Bms1-type G domain-containing protein (CELE_Y61A9LA.10), Caenorhabditis elegans

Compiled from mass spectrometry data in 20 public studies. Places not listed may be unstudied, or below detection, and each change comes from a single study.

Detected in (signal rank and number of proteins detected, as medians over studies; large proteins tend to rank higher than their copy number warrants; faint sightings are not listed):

  gonad; rank 680 of 2500 (1 study)
  young adult; rank 1300 of 5200 (2 studies, 750 to 1900)
  whole animal; rank 1700 of 5000 (3 studies, 1500 to 1900)
  whole organism; rank 2200 of 4100 (6 studies, 1400 to 2800)
  whole body; rank 3100 of 5100 (4 studies, 2600 to 3300)

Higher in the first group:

  L3 larvae (exiting dauer) vs dauer larvae [whole daf-2(e1370) mutant Caenorhabditis elegans larvae]: quantified only in L3 larva (n=3)
  added Sip1 vs no added chaperone [soluble fraction of lysate from non-synchronized hsp-17 deletion Caenorhabditis elegans heated at 37 °C]: 1.8-fold (n=4)
  ncl-1 RNAi vs control RNAi at adult day 2 [whole adult Caenorhabditis elegans worms fed E. coli HT115]: 1.6-fold (n=5)
  ncl-1 RNAi vs control RNAi at adult day 6 [whole adult Caenorhabditis elegans worms fed E. coli HT115]: 2.1-fold (n=5)

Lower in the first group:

  day 6 vs day 0, wild type [insoluble protein aggregates from Caenorhabditis elegans]: 10-fold (n=3)
  ufd-3 mutant vs wild type [whole Caenorhabditis elegans worms]: 1.6-fold (n=3)
  day 5 vs day 1 of adulthood, wild type [whole adult C. elegans worms]: 1.8-fold (n=4)

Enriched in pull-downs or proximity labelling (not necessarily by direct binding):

  unmodified C RNA bait vs beads only [streptavidin bead pull-downs from gravid adult Caenorhabditis elegans lysate]: 16-fold (n=3)
  UV-crosslinked vs non-crosslinked oligo(dT) capture, vhl-1(ok161) mutant [oligo(dT) pull-downs from young adult vhl-1(ok161) mutant Caenorhabditis elegans worms]: 14-fold (n=2)

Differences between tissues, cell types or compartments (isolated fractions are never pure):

  gonad vs intestine, single-worm tissue [Caenorhabditis elegans]: quantified only in gonad, 1 worm (n=6)
  gonad vs intestine, tissue pooled from five worms [Caenorhabditis elegans]: 9.3-fold higher (n=4)